**PP_3839 – Alcohol dehydrogenase, zinc-containing in Pseudomonas putida**

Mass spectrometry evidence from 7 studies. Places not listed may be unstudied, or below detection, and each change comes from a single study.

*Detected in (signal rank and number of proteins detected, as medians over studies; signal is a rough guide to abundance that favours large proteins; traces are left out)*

cultured cells: rank 84 of 1800 (7 studies, 31 to 230)

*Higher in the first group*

evolved strain LSM1 vs parental strain JE3692, both in glucose minimal medium [cells of engineered Pseudomonas putida KT2440 strains]: 5.4-fold (n=4)
CRISPRi of PP_0813, PP_0815, PP_1317 vs control strain [Pseudomonas putida KT2440 isoprenol-producing CRISPRi strains]: 1.8-fold (n=3)

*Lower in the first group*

2 g/L isoprenol vs glucose [Pseudomonas putida KT2440 wild-type cells carrying plasmid pTE518]: 1.6-fold (n=2)
1 g/L isoprenol vs no isoprenol [Pseudomonas putida KT2440 carrying an empty vector]: 2-fold (n=4)
gacA E197K and fabB L77P double mutant vs parental strain, both grown in 100 mM acetate [genome-reduced Pseudomonas putida KT2440 SEM1.4 cells grown on acetate minimal medium]: 2.3-fold (n=4)